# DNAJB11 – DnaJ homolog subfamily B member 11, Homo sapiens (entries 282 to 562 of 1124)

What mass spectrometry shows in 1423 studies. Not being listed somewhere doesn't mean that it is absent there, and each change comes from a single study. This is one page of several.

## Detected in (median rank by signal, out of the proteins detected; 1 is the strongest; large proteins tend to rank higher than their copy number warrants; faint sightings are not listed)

LS174T cells: no. 1000 of 4700 (2 studies)
dental pulp stem cells: no. 980 of 4400 (1 study)
RH36 cells: no. 980 of 4300 (1 study)
monocytes (Homo sapiens with Zika virus): no. 800 of 2800 (1 study)
NBL-S cells: no. 930 of 3900 (1 study)
SK-N-BE(2)-C cells: no. 1000 of 4700 (1 study)
HPAF-II cells: no. 930 of 3800 (2 studies, 850 to 1000)
Purkinje cells: no. 870 of 3400 (1 study)
NT2 cells: no. 1200 of 6100 (2 studies, 1100 to 1300)
PC-3 cells: no. 1100 of 5800 (10 studies, middle half 1000 to 1400)
DU145 cells: no. 1200 of 6200 (2 studies, 970 to 1400)
synovial fibroblasts: no. 960 of 4100 (2 studies, 660 to 1300)
iPSC-derived myoblasts: no. 1100 of 5700 (1 study)
Huh7 cells (Homo sapiens with Zika virus): no. 640 of 1800 (1 study)
epidermal keratinocytes: no. 820 of 2900 (3 studies, 520 to 1700)
MM6 cells: no. 1200 of 5900 (1 study)
transplanted colon organoids: no. 1000 of 4700 (1 study)
cardiac microtissue: no. 870 of 3300 (1 study)
ileum: no. 900 of 3500 (1 study)
SK-N-SH cells (Homo sapiens with West Nile virus): no. 860 of 3200 (1 study)
cardiac fibroblasts: no. 860 of 3200 (2 studies, 790 to 930)
brain microvascular endothelial cells: no. 1100 of 4900 (5 studies, 840 to 1400)
H441 cells: no. 1300 of 7600 (3 studies, 840 to 1700)
SK-N-SH cells (Homo sapiens with Japanese encephalitis virus): no. 860 of 3200 (1 study)
A2780 cells: no. 1200 of 6100 (4 studies, 1100 to 1300)
SeAx cells: no. 900 of 3500 (1 study)
KG-1 cells: no. 1200 of 6000 (1 study)
MCF-7 cells: no. 1000 of 4200 (35 studies, middle half 850 to 1200)
OECM-1 cells: no. 1300 of 6700 (1 study)
induced neurons: no. 1300 of 6700 (4 studies, 780 to 2100)
cartilage chondrocytes: no. 860 of 3100 (1 study)
blood platelets: no. 780 of 2600 (4 studies, 600 to 1000)
N/TERT keratinocytes: no. 1100 of 4700 (1 study)
pancreatic stroma: no. 690 of 2000 (1 study)
LN-229 cells: no. 830 of 2900 (1 study)
U2OS cells: no. 1100 of 4800 (20 studies, middle half 870 to 1300)
THP-1 cells (Homo sapiens with Mycobacterium marinum): no. 860 of 3100 (1 study)
muscle-tendon tissue: no. 860 of 3000 (1 study)
oral squamous cell carcinoma: no. 1100 of 4600 (1 study)
testis: no. 1200 of 5700 (1 study)
U937 cells: no. 1200 of 5400 (6 studies, 940 to 1600)
H4 neuroglioma cells: no. 920 of 3500 (1 study)
olfactory neuroepithelial cells: no. 850 of 2900 (1 study)
A549-hACE2 cells (Homo sapiens with Severe acute respiratory syndrome coronavirus 2): no. 1300 of 6700 (1 study)
SEM cells: no. 1400 of 8100 (1 study)
HAP1 cells: no. 1300 of 7000 (12 studies, middle half 1100 to 1500)
MCF7-TR cells: no. 880 of 3100 (1 study)
astrocytes: no. 1000 of 4000 (3 studies, 900 to 1200)
GP2d cells: no. 1200 of 6200 (1 study)
iPSC-derived cortical neurons: no. 1200 of 5500 (2 studies, 830 to 1500)
HaCaT cells: no. 990 of 3900 (7 studies, 830 to 1600)
liver metastasis: no. 1300 of 7000 (1 study)
stem cell-derived cerebral organoids: no. 1200 of 5600 (1 study)
placenta barrier model: no. 1300 of 7000 (1 study)
dentate gyrus: no. 1100 of 4900 (1 study)
NCI-H1975 cells: no. 1200 of 5500 (2 studies, 1000 to 1300)
bone marrow-derived mesenchymal stromal cells: no. 410 of 650 (1 study)
colorectal adenoma: no. 1200 of 5200 (2 studies, 870 to 1400)
1321N1 cells: no. 1700 of 11000 (1 study)
Mono-Mac-6 cells: no. 1200 of 6000 (1 study)
SD-1 cells: no. 1200 of 5700 (1 study)
skin fibroblasts: no. 1000 of 4100 (9 studies, middle half 740 to 1200)
pericytes: no. 1300 of 6500 (1 study)
HT-29 cells: no. 1400 of 7100 (6 studies, 940 to 2100)
HaCaT cells (Homo sapiens with Human alphaherpesvirus 1): no. 1200 of 5800 (1 study)
K562 cells: no. 1200 of 5900 (24 studies, middle half 800 to 1700)
A549-hACE2 cells: no. 1300 of 6700 (1 study)
Caco-2 cells (Homo sapiens with Severe acute respiratory syndrome coronavirus 2): no. 1200 of 5100 (4 studies, 860 to 1300)
OVCAR-8 cells: no. 1300 of 6000 (3 studies, 1200 to 2200)
Jurkat cells: no. 1200 of 5900 (18 studies, middle half 1000 to 1700)
peripheral blood leukemia cells: no. 1200 of 5600 (3 studies, 1100 to 1500)
ovarian tumor: no. 1400 of 7300 (3 studies, 1300 to 2100)
OCI-AML2 cells: no. 1200 of 5200 (2 studies)
blood neutrophils: no. 1000 of 3800 (9 studies, middle half 890 to 1300)
teratoma: no. 950 of 3400 (1 study)
hTERT RPE-1 cells: no. 1400 of 7100 (3 studies, 1200 to 1700)
cortical organoids: no. 1100 of 4900 (4 studies, 690 to 1600)
LP-1 cells: no. 1500 of 8100 (1 study)
JHOC-5 cells: no. 1400 of 6900 (2 studies, 890 to 1800)
Caco-2 cells: no. 1200 of 5200 (5 studies, 910 to 3000)
glioblastoma stem cells: no. 890 of 2900 (2 studies, 800 to 980)
monocytes: no. 880 of 2900 (4 studies, 680 to 1200)
CaOV3 cells: no. 1200 of 5000 (1 study)
BEAS-2B cells: no. 1200 of 5100 (2 studies, 980 to 1400)
iPSC-derived podocytes: no. 960 of 3400 (1 study)
SK-N-BE(2) cells (Homo sapiens with Human alphaherpesvirus 3): no. 1200 of 5600 (1 study)
perirhinal cortex: no. 1200 of 4900 (1 study)
GAMG cells: no. 1400 of 7000 (2 studies, 1200 to 1600)
myospheres: no. 820 of 2500 (1 study)
PSN1 cells: no. 1600 of 8900 (1 study)
MRC-5 cells (Homo sapiens with Simian adenovirus Y25 with Severe acute respiratory syndrome coronavirus 2): no. 1300 of 5900 (1 study)
MKN cells: no. 780 of 2200 (1 study)
HBEC3-KT cells: no. 1100 of 4600 (1 study)
MIA PaCa-2 cells: no. 1200 of 5200 (12 studies, middle half 890 to 1300)
intracellular in epithelial cells (Pseudomonas aeruginosa with Homo sapiens): no. 1100 of 4200 (1 study)
jejunal mucosa: no. 1300 of 6400 (1 study)
LPS141 cells: no. 1400 of 6600 (1 study)
induced pluripotent stem cells: no. 1400 of 7200 (19 studies, middle half 1200 to 1900)
skin organoid epidermis: no. 1400 of 7100 (1 study)
primary hepatocytes: no. 1200 of 4900 (3 studies, 810 to 1500)
bone marrow mesenchymal stem cells: no. 1100 of 4000 (3 studies, 1000 to 2300)
HEK293 cells: no. 1300 of 5700 (50 studies, middle half 1100 to 1600)
platelets: no. 970 of 3300 (6 studies, 700 to 1600)
MV4-11 cells: no. 1300 of 6300 (6 studies, 800 to 2000)
BE(2)-C cells: no. 1200 of 5400 (2 studies, 1100 to 1400)
midbrain organoids: no. 1100 of 4400 (2 studies, 580 to 1700)
A431/CCKBR cells: no. 1000 of 3500 (1 study)
umbilical vein endothelial cells: no. 1100 of 4100 (6 studies, 890 to 1500)
BxPC-3 cells: no. 980 of 3300 (3 studies, 970 to 1100)
Caki-2 cells: no. 970 of 3300 (1 study)
NCI-H292 cells: no. 1300 of 6000 (1 study)
SK-N-SH cells: no. 980 of 3300 (1 study)
DLD-1 cells: no. 1100 of 3800 (9 studies, middle half 810 to 1100)
Flp-In T-REx 293 cells: no. 1600 of 8300 (1 study)
OE19 cells: no. 970 of 3200 (1 study)
cancer-associated fibroblasts: no. 1400 of 6700 (2 studies, 750 to 2100)
KG-1a cells: no. 1300 of 6000 (1 study)
HFE cells: no. 700 of 1700 (1 study)
mobilized peripheral blood CD34+ cells: no. 1600 of 8300 (1 study)
peripheral blood leukocytes: no. 1100 of 4100 (1 study)
BT-20 cells: no. 1300 of 6000 (2 studies, 1200 to 1500)
KBM-7 cells: no. 1500 of 7500 (1 study)
SCC13 cells: no. 1100 of 4400 (1 study)
AC16 cells: no. 1400 of 6500 (2 studies, 1200 to 1600)
AGS cells: no. 1300 of 5300 (3 studies, 910 to 1500)
cerebral organoids: no. 1300 of 5400 (9 studies, middle half 980 to 1300)
maternal-fetal contact region: no. 610 of 1200 (1 study)
Expi293F cells: no. 1000 of 3400 (1 study)
iPSC-derived cardiomyocytes: no. 1200 of 4600 (8 studies, middle half 930 to 1500)
SiHa cells (Homo sapiens with Human papillomavirus type 16): no. 1100 of 3900 (1 study)
stratum corneum: no. 1000 of 3500 (1 study)
RERF-LC-KJ cells: no. 1000 of 3300 (1 study)
NCH82 cells: no. 900 of 2600 (1 study)
thoracic aorta: no. 1500 of 6800 (1 study)
WI-38 cells: no. 890 of 2500 (1 study)
HEL92.1.7 cells: no. 1400 of 5800 (1 study)
GSC456 glioblastoma stem cells: no. 1500 of 7000 (1 study)
sperm: no. 900 of 2600 (9 studies, middle half 810 to 990)
prostate cancer organoids: no. 1500 of 7100 (1 study)
LNCaP cells: no. 1300 of 5000 (8 studies, middle half 840 to 2000)
breast tumor: no. 1100 of 4100 (7 studies, 720 to 2500)
keratinocytes: no. 1100 of 4100 (6 studies, 710 to 1300)
intestinal organoid monolayers (Homo sapiens with microbial community): no. 1400 of 6300 (1 study)
adipose-derived stem cells: no. 1000 of 3100 (1 study)
circulating osteoprogenitor cells: no. 960 of 2900 (1 study)
ileal surface epithelium: no. 580 of 1100 (1 study)
A549 cells (Homo sapiens with Influenza A virus): no. 1500 of 7100 (4 studies, 1300 to 2200)
bronchial epithelial cells: no. 1100 of 3700 (3 studies, 910 to 1200)
induced hepatocytes: no. 1400 of 5900 (1 study)
mature monocyte-derived dendritic cells: no. 1100 of 3800 (1 study)
NUGC cells: no. 860 of 2200 (1 study)
RD cells (Homo sapiens with Enterovirus A71): no. 920 of 2600 (1 study)
CA1 region of hippocampus: no. 1300 of 5300 (1 study)
articular chondrocytes: no. 1500 of 7200 (1 study)
urinary bladder: no. 1200 of 4600 (1 study)
neuroepithelial stem cells: no. 1000 of 3200 (1 study)
SET-2 cells: no. 1400 of 5900 (1 study)
SUP-T1 cells: no. 940 of 2700 (2 studies, 760 to 1100)
CFPAC-1 cells: no. 850 of 2200 (2 studies, 570 to 1100)
HEK293T cells: no. 1300 of 5300 (45 studies, middle half 1000 to 1600)
JSQ-3 cells: no. 1000 of 3300 (1 study)
BT12 cells: no. 880 of 2400 (1 study)
Huh-7 Lunet cells: no. 950 of 2700 (1 study)
duodenum: no. 670 of 1300 (2 studies, 630 to 700)
HK-2 cells: no. 1200 of 4600 (2 studies, 560 to 1900)
HFFF-TERT fibroblasts: no. 1500 of 6900 (2 studies, 1500 to 1600)
bone marrow stromal cells: no. 970 of 2800 (2 studies, 590 to 1400)
NCI-H2030 cells: no. 1400 of 5600 (2 studies, 1300 to 1500)
MDA-MB-231 cells: no. 1200 of 4600 (36 studies, middle half 920 to 1400)
synovial membrane: no. 1500 of 7000 (1 study)
Ewing sarcoma cells: no. 1600 of 7300 (1 study)
H4 cells: no. 1300 of 5100 (1 study)
SQ20B cells: no. 1100 of 3200 (1 study)
BLM cells: no. 1600 of 7700 (1 study)
DAOY cells: no. 1400 of 5900 (2 studies, 770 to 2100)
C1R cells: no. 880 of 2200 (1 study)
SW1990 cells: no. 1600 of 7000 (1 study)
LOUCY cells: no. 1100 of 3600 (1 study)
SaOS-2 cells: no. 1600 of 7000 (1 study)
KARPAS-45 cells: no. 1100 of 3400 (1 study)
ovarian clear cell carcinoma cells: no. 1500 of 6100 (1 study)
proximal tubular epithelial cells: no. 1500 of 6400 (1 study)
HEK293T cells (Homo sapiens with Severe acute respiratory syndrome coronavirus 2): no. 1400 of 5200 (1 study)
HFFF-TERT fibroblasts (Homo sapiens with Vaccinia virus): no. 1600 of 6900 (2 studies, 1500 to 1600)
HMC3 cells: no. 1700 of 8100 (2 studies, 820 to 2600)
Flp-In 293 cells: no. 1700 of 7700 (1 study)
internal thoracic artery endothelial cells: no. 1000 of 3000 (1 study)
hepatocytes: no. 1100 of 3500 (7 studies, 610 to 1300)
A-498 cells: no. 1400 of 5300 (2 studies)
MKL-1 cells (Homo sapiens with Merkel cell polyomavirus): no. 1200 of 3900 (1 study)
luminal progenitor cells: no. 1500 of 5800 (1 study)
NCI-H838 cells: no. 1100 of 3100 (1 study)
breast: no. 1500 of 5900 (3 studies, 1400 to 1700)
rectal cancer: no. 1200 of 4000 (1 study)
breast cell lines: no. 930 of 2300 (1 study)
LUHMES cells: no. 1300 of 4700 (2 studies, 660 to 2000)
C-28/I2 cells: no. 1200 of 3800 (1 study)
iPSC-derived astrocytes (Homo sapiens with JC polyomavirus): no. 1700 of 7600 (1 study)
OCI-Ly1 cells: no. 1700 of 7900 (1 study)
thymus: no. 1100 of 3100 (1 study)
HCT-15 cells: no. 1500 of 5900 (2 studies, 1300 to 1700)
MDA-MB-435 cells: no. 870 of 2000 (1 study)
fibroblasts (Homo sapiens with Human betaherpesvirus 5): no. 1600 of 6900 (1 study)
SK-MEL-2 cells: no. 1600 of 6600 (1 study)
IGROV1 cells: no. 1400 of 5200 (1 study)
NCI-H1650 cells: no. 1100 of 3300 (1 study)
MCF10A cells: no. 1500 of 6000 (8 studies, middle half 910 to 1700)
UM-UC-3 cells: no. 1200 of 4100 (2 studies, 1200 to 1300)
colon: no. 1300 of 4300 (6 studies, 410 to 2400)
melanoma tumor: no. 1000 of 2700 (1 study)
92-1 cells: no. 1100 of 2900 (1 study)
HPDE cells: no. 980 of 2500 (1 study)
adipose tissue mast cells: no. 1100 of 3000 (1 study)
OCI-AML5 cells: no. 1500 of 5900 (1 study)
T24 cells: no. 1300 of 4400 (4 studies, 760 to 1900)
U-87 MG cells: no. 1400 of 5200 (4 studies, 980 to 1900)
liver: no. 1300 of 4700 (21 studies, middle half 1100 to 1600)
SW480 and SW620 cells: no. 1200 of 3700 (1 study)
cervical squamous cell carcinoma cells: no. 1600 of 6300 (1 study)
SKOV3-IP1 cells: no. 1600 of 6300 (1 study)
differentiated neurons: no. 1100 of 3200 (1 study)
skin mast cells: no. 1100 of 2900 (1 study)
THP-1 cells (Homo sapiens with Semliki Forest virus): no. 1400 of 4900 (1 study)
entorhinal cortex: no. 1400 of 4800 (1 study)
NIH:OVCAR-3 cells: no. 1400 of 4900 (1 study)
embryonic stem cells: no. 1700 of 7100 (6 studies, 1100 to 2100)
CHLA-266 cells: no. 1000 of 2700 (1 study)
RPE1 cells: no. 1200 of 3800 (4 studies, 980 to 2400)
inner annulus fibrosus: no. 620 of 970 (1 study)
CD8+ T cells: no. 1000 of 2800 (2 studies, 640 to 1400)
glioma stem cells: no. 1700 of 7000 (3 studies, 760 to 2700)
OPM-2 cells: no. 1800 of 8100 (1 study)
hippocampal graft (Homo sapiens with Mus musculus): no. 1700 of 7600 (1 study)
NLF cells: no. 1200 of 3600 (1 study)
A549 cells: no. 1600 of 6300 (28 studies, middle half 1300 to 1900)
SK-OV-3 cells: no. 1200 of 3900 (5 studies, 690 to 2100)
MOLT-16 cells: no. 1200 of 3400 (1 study)
cardiac organoids: no. 1500 of 5200 (2 studies, 1300 to 1600)
A375R cells: no. 1500 of 5600 (1 study)
lung: no. 1200 of 3400 (9 studies, middle half 880 to 1400)
RKO cells: no. 1500 of 5900 (7 studies, 1100 to 4400)
MKN45 cells: no. 990 of 2400 (1 study)
RPTEC/TERT1 cells: no. 1200 of 3300 (2 studies, 1000 to 1300)
BT-474 cells: no. 1500 of 5800 (4 studies, 1200 to 3000)
skeletal muscle myotubes: no. 1200 of 3400 (2 studies, 980 to 1400)
UT-7 cells: no. 1600 of 5900 (1 study)
T cells: no. 1200 of 3700 (7 studies, 860 to 1500)
SK-N-BE(2) cells: no. 1600 of 6600 (2 studies, 1300 to 1900)
MEG-01 cells: no. 1700 of 7300 (2 studies, 1600 to 1900)
telencephalic organoids: no. 1600 of 5900 (1 study)
foreskin fibroblasts: no. 1100 of 3000 (3 studies, 600 to 1400)
H1299 cells: no. 1700 of 7300 (3 studies, 1400 to 1900)
fibroblasts: no. 1600 of 5700 (6 studies, 450 to 2200)
Hs68 cells: no. 700 of 1200 (1 study)
melanoma: no. 1800 of 7300 (3 studies, 810 to 1800)
A375 cells: no. 1600 of 5800 (15 studies, middle half 1100 to 1700)
HEK293A cells: no. 1400 of 4400 (1 study)
hepatic progenitor cells: no. 1200 of 3400 (1 study)
CD4+ T cells: no. 1500 of 5200 (4 studies, 1300 to 1700)
A1847 cells: no. 1400 of 4400 (1 study)
Huh1 cells: no. 1600 of 5900 (2 studies, 1400 to 1800)
OKF6/TERT1 cells: no. 1300 of 4100 (1 study)
esophagus: no. 1600 of 5800 (3 studies, 800 to 2100)
EOL-1 cells: no. 1600 of 5900 (1 study)
colon mucosa: no. 1300 of 3700 (4 studies, 880 to 1700)
HFFF2 cells: no. 1700 of 6700 (1 study)
PNT1A cells: no. 1500 of 5300 (1 study)
hematopoietic stem cells: no. 1200 of 3500 (1 study)
Huh7 xenograft tumor (Homo sapiens with Mus musculus): no. 1400 of 4400 (1 study)
CCRF-CEM cells: no. 1300 of 3600 (1 study)
HMEC-1 cells: no. 1200 of 3300 (1 study)
occipital artery: no. 1400 of 4200 (1 study)
Mast97 cells: no. 2000 of 8700 (1 study)
OVSAHO cells: no. 1500 of 5000 (1 study)
low-grade serous ovarian carcinoma cell lines: no. 1600 of 5500 (1 study)
ECRF24 cells: no. 1200 of 3300 (1 study)
Capan-2 cells: no. 1000 of 2400 (3 studies, 970 to 1400)
trophoblast stem cells: no. 1500 of 5200 (2 studies, 1200 to 1900)
sonicate fluid: no. 1100 of 2700 (1 study)
SW1710 cells: no. 1100 of 2500 (1 study)
UPMM3 cells: no. 1200 of 3200 (1 study)